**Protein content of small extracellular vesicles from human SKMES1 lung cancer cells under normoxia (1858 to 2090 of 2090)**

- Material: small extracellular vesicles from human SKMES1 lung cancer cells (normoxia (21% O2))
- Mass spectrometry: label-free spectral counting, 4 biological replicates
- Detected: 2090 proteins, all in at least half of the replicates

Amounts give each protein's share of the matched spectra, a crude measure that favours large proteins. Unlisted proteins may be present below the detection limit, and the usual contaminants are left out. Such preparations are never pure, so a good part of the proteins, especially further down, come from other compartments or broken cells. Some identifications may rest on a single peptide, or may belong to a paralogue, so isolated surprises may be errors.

| rank | symbol | protein name | abundance (ppm) | detected in |
| --- | --- | --- | --- | --- |
| 1858 | BLM | RecQ-like DNA helicase BLM | 58 | 4/4 |
| 1859 | HSPA13 | Heat shock 70 kDa protein 13 | 58 | 3/4 |
| 1860 | KLC1 | Kinesin light chain 1 | 58 | 3/4 |
| 1861 | GPHN | Gephyrin | 58 | 3/4 |
| 1862 | SLC39A1 | Zinc transporter ZIP1 | 58 | 4/4 |
| 1863 | CCN3 | CCN family member 3 | 58 | 4/4 |
| 1864 | H1-10 | Histone H1.10 | 58 | 4/4 |
| 1865 | LRP10 | Low-density lipoprotein receptor-related protein 10 | 58 | 4/4 |
| 1866 | BRI3 | Membrane protein BRI3 | 58 | 4/4 |
| 1867 | KATNAL2 | Katanin p60 ATPase-containing subunit A-like 2 | 58 | 4/4 |
| 1868 | RPL29 | Large ribosomal subunit protein eL29 | 58 | 4/4 |
| 1869 | B4GALT5 | Beta-1,4-galactosyltransferase 5 | 58 | 4/4 |
| 1870 | PLAA | Phospholipase A-2-activating protein | 58 | 4/4 |
| 1871 | STMN2 | Stathmin-2 | 58 | 4/4 |
| 1872 | PIK3C3 | Phosphatidylinositol 3-kinase catalytic subunit type 3 | 58 | 4/4 |
| 1873 | TXNDC5 | Thioredoxin domain-containing protein 5 | 58 | 4/4 |
| 1874 | NASP | Nuclear autoantigenic sperm protein | 58 | 4/4 |
| 1875 | SYMPK | Symplekin | 58 | 4/4 |
| 1876 | DDX42 | ATP-dependent RNA helicase DDX42 | 58 | 3/4 |
| 1877 | C1GALT1 | Glycoprotein-N-acetylgalactosamine 3-beta-galactosyltransferase 1 | 58 | 4/4 |
| 1878 | SMARCD2 | SWI/SNF-related matrix-associated actin-dependent regulator of chromatin subfamily D member 2 | 58 | 4/4 |
| 1879 | MTA2 | Metastasis-associated protein MTA2 | 58 | 4/4 |
| 1880 | SRP19 | Signal recognition particle 19 kDa protein | 58 | 4/4 |
| 1881 | RAB3GAP1 | Rab3 GTPase-activating protein catalytic subunit | 58 | 4/4 |
| 1882 | S1PR2 | Sphingosine 1-phosphate receptor 2 | 58 | 4/4 |
| 1883 | WDR33 | pre-mRNA 3' end processing protein WDR33 | 58 | 4/4 |
| 1884 | PDLIM7 | PDZ and LIM domain protein 7 | 58 | 4/4 |
| 1885 | HSPA6 | Heat shock 70 kDa protein 6 | 58 | 4/4 |
| 1886 | EGFL7 | Epidermal growth factor-like protein 7 | 58 | 4/4 |
| 1887 | TCEA2 | Transcription elongation factor A protein 2 | 58 | 4/4 |
| 1888 | CTNNA2 | Catenin alpha-2 | 58 | 4/4 |
| 1889 | PFDN1 | Prefoldin subunit 1 | 58 | 3/4 |
| 1890 | POLR3E | DNA-directed RNA polymerase III subunit RPC5 | 58 | 4/4 |
| 1891 | RAD23B | UV excision repair protein RAD23 homolog B | 58 | 4/4 |
| 1892 | ARL2 | ADP-ribosylation factor-like protein 2 | 58 | 4/4 |
| 1893 | RTCA | RNA 3'-terminal phosphate cyclase | 58 | 4/4 |
| 1894 | FAM98B | Protein FAM98B | 58 | 4/4 |
| 1895 | COMMD9 | COMM domain-containing protein 9 | 58 | 4/4 |
| 1896 | PWP2 | Periodic tryptophan protein 2 homolog | 58 | 3/4 |
| 1897 | ACBD3 | Golgi resident protein GCP60 | 58 | 3/4 |
| 1898 | CMTM3 | CKLF-like MARVEL transmembrane domain-containing protein 3 | 58 | 3/4 |
| 1899 | GNPNAT1 | Glucosamine 6-phosphate N-acetyltransferase | 58 | 3/4 |
| 1900 | MGME1 | Mitochondrial genome maintenance exonuclease 1 | 58 | 3/4 |
| 1901 | GCLC | Glutamate--cysteine ligase catalytic subunit | 58 | 3/4 |
| 1902 | N4BP3 | NEDD4-binding protein 3 | 58 | 3/4 |
| 1903 | NCAM2 | Neural cell adhesion molecule 2 | 58 | 3/4 |
| 1904 | TMOD3 | Tropomodulin-3 | 58 | 3/4 |
| 1905 | LEPROTL1 | Leptin receptor overlapping transcript-like 1 | 58 | 3/4 |
| 1906 | PKP3 | Plakophilin-3 | 58 | 3/4 |
| 1907 | RAVER1 | Ribonucleoprotein PTB-binding 1 | 58 | 3/4 |
| 1908 | ENSA | Alpha-endosulfine | 58 | 3/4 |
| 1909 | PCSK6 | Proprotein convertase subtilisin/kexin type 6 | 58 | 3/4 |
| 1910 | SPATS2L | SPATS2-like protein | 58 | 3/4 |
| 1911 | RANGAP1 | Ran GTPase-activating protein 1 | 58 | 3/4 |
| 1912 | RANBP6 | Ran-binding protein 6 | 58 | 3/4 |
| 1913 | LYAR | Cell growth-regulating nucleolar protein | 58 | 3/4 |
| 1914 | ABCB6 | ATP-binding cassette sub-family B member 6 | 58 | 3/4 |
| 1915 | NOL6 | Nucleolar protein 6 | 58 | 3/4 |
| 1916 | MIB1 | E3 ubiquitin-protein ligase MIB1 | 58 | 3/4 |
| 1917 | ADRB2 | Beta-2 adrenergic receptor | 58 | 3/4 |
| 1918 | IK | Protein Red | 58 | 3/4 |
| 1919 | EVI2B | Protein EVI2B | 58 | 3/4 |
| 1920 | OSGEP | tRNA N6-adenosine threonylcarbamoyltransferase | 58 | 3/4 |
| 1921 | MTOR | Serine/threonine-protein kinase mTOR | 57 | 2/4 |
| 1922 | PCYOX1 | Prenylcysteine oxidase 1 | 57 | 2/4 |
| 1923 | GNE | Bifunctional UDP-N-acetylglucosamine 2-epimerase/N-acetylmannosamine kinase | 57 | 3/4 |
| 1924 | SPTLC1 | Serine palmitoyltransferase 1 | 57 | 3/4 |
| 1925 | ANKH | Mineralization regulator ANKH | 57 | 3/4 |
| 1926 | PIP5K1C | Phosphatidylinositol 4-phosphate 5-kinase type-1 gamma | 57 | 3/4 |
| 1927 | PTP4A1 | Protein tyrosine phosphatase type IVA 1 | 57 | 3/4 |
| 1928 | PSEN2 | Presenilin-2 | 57 | 3/4 |
| 1929 | CMPK1 | UMP-CMP kinase | 57 | 3/4 |
| 1930 | CLPTM1 | Putative lipid scramblase CLPTM1 | 57 | 3/4 |
| 1931 | CPSF6 | Cleavage and polyadenylation specificity factor subunit 6 | 57 | 3/4 |
| 1932 | ITPA | Inosine triphosphate pyrophosphatase | 57 | 3/4 |
| 1933 | CYB5R2 | NADH-cytochrome b5 reductase 2 | 57 | 3/4 |
| 1934 | RFFL | E3 ubiquitin-protein ligase rififylin | 57 | 3/4 |
| 1935 | ADAT3 | Probable inactive tRNA-specific adenosine deaminase-like protein 3 | 57 | 3/4 |
| 1936 | DOCK2 | Dedicator of cytokinesis protein 2 | 57 | 3/4 |
| 1937 | EVA1A | Protein eva-1 homolog A | 57 | 3/4 |
| 1938 | PDLIM1 | PDZ and LIM domain protein 1 | 57 | 3/4 |
| 1939 | VPS33B | Vacuolar protein sorting-associated protein 33B | 57 | 3/4 |
| 1940 | DAZAP2 | DAZ-associated protein 2 | 57 | 3/4 |
| 1941 | H2AC6 | Histone H2A type 1-C | 57 | 3/4 |
| 1942 | PLPP3 | Phospholipid phosphatase 3 | 57 | 3/4 |
| 1943 | EPB41L1 | Band 4.1-like protein 1 | 57 | 3/4 |
| 1944 | EDC4 | Enhancer of mRNA-decapping protein 4 | 57 | 3/4 |
| 1945 | EIF2AK2 | Interferon-induced, double-stranded RNA-activated protein kinase | 57 | 3/4 |
| 1946 | DOP1B | Protein DOP1B | 57 | 3/4 |
| 1947 | SECTM1 | Secreted and transmembrane protein 1 | 57 | 3/4 |
| 1948 | GBP1 | Guanylate-binding protein 1 | 57 | 3/4 |
| 1949 | GFM1 | Elongation factor G, mitochondrial | 57 | 3/4 |
| 1950 | PIP4K2C | Phosphatidylinositol 5-phosphate 4-kinase type-2 gamma | 57 | 3/4 |
| 1951 | TNFRSF10D | Tumor necrosis factor receptor superfamily member 10D | 57 | 3/4 |
| 1952 | TTC1 | Tetratricopeptide repeat protein 1 | 57 | 3/4 |
| 1953 | PES1 | Pescadillo homolog | 57 | 3/4 |
| 1954 | NUCB2 | Nucleobindin-2 | 57 | 3/4 |
| 1955 | DTYMK | Thymidylate kinase | 57 | 3/4 |
| 1956 | ELAC2 | Zinc phosphodiesterase ELAC protein 2 | 57 | 3/4 |
| 1957 | DENR | Density-regulated protein | 57 | 3/4 |
| 1958 | C1GALT1C1 | C1GALT1-specific chaperone 1 | 57 | 3/4 |
| 1959 | STMN1 | Stathmin | 57 | 3/4 |
| 1960 | ACO1 | Cytoplasmic aconitate hydratase | 57 | 3/4 |
| 1961 | HABP2 | Factor VII-activating protease | 57 | 3/4 |
| 1962 | DTX2 | Probable E3 ubiquitin-protein ligase DTX2 | 57 | 3/4 |
| 1963 | DOCK7 | Dedicator of cytokinesis protein 7 | 57 | 3/4 |
| 1964 | MED29 | Mediator of RNA polymerase II transcription subunit 29 | 57 | 3/4 |
| 1965 | LMBRD2 | G-protein coupled receptor-associated protein LMBRD2 | 57 | 3/4 |
| 1966 | PRRC2A | Protein PRRC2A | 57 | 3/4 |
| 1967 | DSC2 | Desmocollin-2 | 57 | 3/4 |
| 1968 | EMD | Emerin | 57 | 3/4 |
| 1969 | PBDC1 | Protein PBDC1 | 57 | 3/4 |
| 1970 | PLCD1 | 1-phosphatidylinositol 4,5-bisphosphate phosphodiesterase delta-1 | 57 | 3/4 |
| 1971 | STX10 | Syntaxin-10 | 57 | 3/4 |
| 1972 | ZDHHC13 | Palmitoyltransferase ZDHHC13 | 57 | 3/4 |
| 1973 | KPNA6 | Importin subunit alpha-7 | 57 | 3/4 |
| 1974 | ZDHHC20 | Palmitoyltransferase ZDHHC20 | 57 | 3/4 |
| 1975 | CRIPT | Cysteine-rich PDZ-binding protein | 57 | 3/4 |
| 1976 | HFE | Hereditary hemochromatosis protein | 57 | 3/4 |
| 1977 | ABRACL | Costars family protein ABRACL | 57 | 3/4 |
| 1978 | TNPO3 | Transportin-3 | 57 | 3/4 |
| 1979 | UMAD1 | UBAP1-MVB12-associated (UMA)-domain containing protein 1 | 57 | 3/4 |
| 1980 | SLC7A6 | Y+L amino acid transporter 2 | 57 | 3/4 |
| 1981 | ZZEF1 | Zinc finger ZZ-type and EF-hand domain-containing protein 1 | 57 | 3/4 |
| 1982 | NUP210L | Nuclear pore membrane glycoprotein 210-like | 57 | 3/4 |
| 1983 | CHORDC1 | Cysteine and histidine-rich domain-containing protein 1 | 57 | 3/4 |
| 1984 | HDAC1 | Histone deacetylase 1 | 57 | 3/4 |
| 1985 | PRKACB | cAMP-dependent protein kinase catalytic subunit beta | 57 | 3/4 |
| 1986 | SLFN13 | Schlafen family member 13 | 57 | 3/4 |
| 1987 | PCYT2 | Ethanolamine-phosphate cytidylyltransferase | 57 | 3/4 |
| 1988 | TRMT1 | tRNA (guanine(26)-N(2))-dimethyltransferase | 57 | 3/4 |
| 1989 | ARPC5L | Actin-related protein 2/3 complex subunit 5-like protein | 57 | 3/4 |
| 1990 | STRN3 | Striatin-3 | 57 | 3/4 |
| 1991 | H1-4 | Histone H1.4 | 57 | 3/4 |
| 1992 | PAPSS2 | Bifunctional 3'-phosphoadenosine 5'-phosphosulfate synthase 2 | 57 | 3/4 |
| 1993 | RPP40 | Ribonuclease P protein subunit p40 | 57 | 3/4 |
| 1994 | PRKAR2A | cAMP-dependent protein kinase type II-alpha regulatory subunit | 57 | 3/4 |
| 1995 | PM20D2 | Xaa-Arg dipeptidase | 57 | 3/4 |
| 1996 | COG3 | Conserved oligomeric Golgi complex subunit 3 | 57 | 3/4 |
| 1997 | ANAPC7 | Anaphase-promoting complex subunit 7 | 57 | 3/4 |
| 1998 | CD70 | CD70 antigen | 57 | 3/4 |
| 1999 | NAA10 | N-alpha-acetyltransferase 10 | 57 | 3/4 |
| 2000 | TPRG1L | Tumor protein p63-regulated gene 1-like protein | 57 | 3/4 |
| 2001 | TMED7 | Transmembrane emp24 domain-containing protein 7 | 57 | 3/4 |
| 2002 | SLC16A7 | Monocarboxylate transporter 2 | 57 | 3/4 |
| 2003 | GGH | Gamma-glutamyl hydrolase | 57 | 3/4 |
| 2004 | SMG1 | Serine/threonine-protein kinase SMG1 | 57 | 3/4 |
| 2005 | IDI1 | Isopentenyl-diphosphate Delta-isomerase 1 | 57 | 3/4 |
| 2006 | PCDHAC2 | Protocadherin alpha-C2 | 57 | 3/4 |
| 2007 | PSMD10 | 26S proteasome non-ATPase regulatory subunit 10 | 57 | 3/4 |
| 2008 | MAP2K1 | Dual specificity mitogen-activated protein kinase kinase 1 | 57 | 3/4 |
| 2009 | PAK2 | Serine/threonine-protein kinase PAK 2 | 57 | 3/4 |
| 2010 | ISYNA1 | Inositol-3-phosphate synthase 1 | 57 | 3/4 |
| 2011 | MRPL39 | Large ribosomal subunit protein mL39 | 57 | 3/4 |
| 2012 | CNN3 | Calponin-3 | 57 | 3/4 |
| 2013 | SIPA1L2 | Signal-induced proliferation-associated 1-like protein 2 | 57 | 3/4 |
| 2014 | GPR108 | Protein GPR108 | 57 | 3/4 |
| 2015 | THSD4 | Thrombospondin type-1 domain-containing protein 4 | 57 | 3/4 |
| 2016 | TMEM138 | Transmembrane protein 138 | 57 | 3/4 |
| 2017 | OGDH | 2-oxoglutarate dehydrogenase complex component E1 | 57 | 3/4 |
| 2018 | EXOC3 | Exocyst complex component 3 | 57 | 3/4 |
| 2019 | RAI14 | Ankycorbin | 57 | 3/4 |
| 2020 | PUF60 | Poly(U)-binding-splicing factor PUF60 | 57 | 3/4 |
| 2021 | HADH | Hydroxyacyl-coenzyme A dehydrogenase, mitochondrial | 57 | 3/4 |
| 2022 | IVD | Isovaleryl-CoA dehydrogenase, mitochondrial | 57 | 3/4 |
| 2023 | TIMP2 | Metalloproteinase inhibitor 2 | 57 | 3/4 |
| 2024 | GORASP2 | Golgi reassembly-stacking protein 2 | 57 | 3/4 |
| 2025 | PSMD5 | 26S proteasome non-ATPase regulatory subunit 5 | 57 | 3/4 |
| 2026 | DDX47 | Probable ATP-dependent RNA helicase DDX47 | 57 | 3/4 |
| 2027 | WDR36 | WD repeat-containing protein 36 | 57 | 3/4 |
| 2028 | SEC23A | Protein transport protein Sec23A | 57 | 3/4 |
| 2029 | CHMP3 | Charged multivesicular body protein 3 | 57 | 2/4 |
| 2030 | RIC8A | Chaperone Ric-8A | 57 | 2/4 |
| 2031 | FERMT1 | Fermitin family homolog 1 | 57 | 2/4 |
| 2032 | SH3KBP1 | SH3 domain-containing kinase-binding protein 1 | 57 | 2/4 |
| 2033 | FUCA2 | Plasma alpha-L-fucosidase | 57 | 2/4 |
| 2034 | EWSR1 | RNA-binding protein EWS | 30 | 2/4 |
| 2035 | TPM1 | Tropomyosin alpha-1 chain | 30 | 2/4 |
| 2036 | WDR43 | WD repeat-containing protein 43 | 30 | 2/4 |
| 2037 | EBNA1BP2 | Probable rRNA-processing protein EBP2 | 30 | 2/4 |
| 2038 | NPLOC4 | Nuclear protein localization protein 4 homolog | 30 | 2/4 |
| 2039 | SRSF9 | Serine/arginine-rich splicing factor 9 | 30 | 2/4 |
| 2040 | EIF2B5 | Translation initiation factor eIF2B subunit epsilon | 30 | 2/4 |
| 2041 | GNG2 | Guanine nucleotide-binding protein G(I)/G(S)/G(O) subunit gamma-2 | 30 | 2/4 |
| 2042 | CAPZA2 | F-actin-capping protein subunit alpha-2 | 30 | 2/4 |
| 2043 | GSS | Glutathione synthetase | 30 | 2/4 |
| 2044 | HEATR1 | HEAT repeat-containing protein 1 | 29 | 2/4 |
| 2045 | NEDD4 | E3 ubiquitin-protein ligase NEDD4 | 29 | 2/4 |
| 2046 | GET3 | ATPase GET3 | 29 | 2/4 |
| 2047 | WASHC4 | WASH complex subunit 4 | 29 | 2/4 |
| 2048 | AKAP12 | A-kinase anchor protein 12 | 29 | 2/4 |
| 2049 | SEZ6L2 | Seizure 6-like protein 2 | 29 | 2/4 |
| 2050 | RAD50 | DNA repair protein RAD50 | 29 | 2/4 |
| 2051 | NOP10 | H/ACA ribonucleoprotein complex subunit 3 | 29 | 2/4 |
| 2052 | TSNAX | Translin-associated protein X | 29 | 2/4 |
| 2053 | OSBPL3 | Oxysterol-binding protein-related protein 3 | 29 | 2/4 |
| 2054 | PRPF40A | Pre-mRNA-processing factor 40 homolog A | 29 | 2/4 |
| 2055 | DNAAF10 | Dynein axonemal assembly factor 10 | 29 | 2/4 |
| 2056 | SUPT5H | Transcription elongation factor SPT5 | 29 | 2/4 |
| 2057 | RPL34 | Large ribosomal subunit protein eL34 | 29 | 2/4 |
| 2058 | APH1A | Gamma-secretase subunit APH-1A | 29 | 2/4 |
| 2059 | TOP2A | DNA topoisomerase 2-alpha | 29 | 2/4 |
| 2060 | VPS36 | Vacuolar protein-sorting-associated protein 36 | 29 | 2/4 |
| 2061 | LONP1 | Lon protease homolog, mitochondrial | 29 | 2/4 |
| 2062 | S1PR3 | Sphingosine 1-phosphate receptor 3 | 29 | 2/4 |
| 2063 | CTDSP1 | Carboxy-terminal domain RNA polymerase II polypeptide A small phosphatase 1 | 29 | 2/4 |
| 2064 | FBXO6 | F-box only protein 6 | 29 | 2/4 |
| 2065 | SLC7A2 | Cationic amino acid transporter 2 | 29 | 2/4 |
| 2066 | DBN1 | Drebrin | 29 | 2/4 |
| 2067 | NOC2L | Nucleolar complex protein 2 homolog | 29 | 2/4 |
| 2068 | CAVIN3 | Caveolae-associated protein 3 | 29 | 2/4 |
| 2069 | APOBEC3C | DNA dC->dU-editing enzyme APOBEC-3C | 29 | 2/4 |
| 2070 | RAP2A | Ras-related protein Rap-2a | 28 | 2/4 |
| 2071 | EXOSC4 | Exosome complex component RRP41 | 28 | 2/4 |
| 2072 | TSPAN13 | Tetraspanin-13 | 28 | 2/4 |
| 2073 | TNFRSF12A | Tumor necrosis factor receptor superfamily member 12A | 28 | 2/4 |
| 2074 | HTATIP2 | Protein HTATIP2 | 28 | 2/4 |
| 2075 | ZW10 | Centromere/kinetochore protein zw10 homolog | 28 | 2/4 |
| 2076 | DNAAF5 | Dynein axonemal assembly factor 5 | 28 | 2/4 |
| 2077 | PPT1 | Palmitoyl-protein thioesterase 1 | 28 | 2/4 |
| 2078 | SPAST | Spastin | 28 | 2/4 |
| 2079 | LIPG | Endothelial lipase | 28 | 2/4 |
| 2080 | TMX1 | Thioredoxin-related transmembrane protein 1 | 28 | 2/4 |
| 2081 | DDX17 | Probable ATP-dependent RNA helicase DDX17 | 28 | 2/4 |
| 2082 | RANBP10 | Ran-binding protein 10 | 28 | 2/4 |
| 2083 | SLC46A1 | Proton-coupled folate transporter | 28 | 2/4 |
| 2084 | UBE2V1 | Ubiquitin-conjugating enzyme E2 variant 1 | 28 | 2/4 |
| 2085 | PLAT | Tissue-type plasminogen activator | 28 | 2/4 |
| 2086 | CNNM4 | Metal transporter CNNM4 | 28 | 2/4 |
| 2087 | ATP10D | Phospholipid-transporting ATPase VD | 28 | 2/4 |
| 2088 | PLS3 | Plastin-3 | 28 | 2/4 |
| 2089 | DNAJB4 | DnaJ homolog subfamily B member 4 | 28 | 2/4 |
| 2090 | ADGRL2 | Adhesion G protein-coupled receptor L2 | 28 | 2/4 |